# Clostridioides difficile CD630_33110 DUF3783 domain-containing protein

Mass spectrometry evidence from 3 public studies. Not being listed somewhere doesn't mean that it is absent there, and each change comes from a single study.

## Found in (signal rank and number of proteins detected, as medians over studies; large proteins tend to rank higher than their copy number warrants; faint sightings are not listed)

- cultured cells | rank 700 of 1600 (1 study)
- cultured cells (Clostridioides difficile with Agathobacter rectalis) | rank 1200 of 1700 (1 study)

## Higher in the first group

- spores vs vegetative cells [spores of Clostridioides difficile 630 vs vegetative cells of Clostridioides difficile 630 grown in culture]: 3.4-fold (n=3)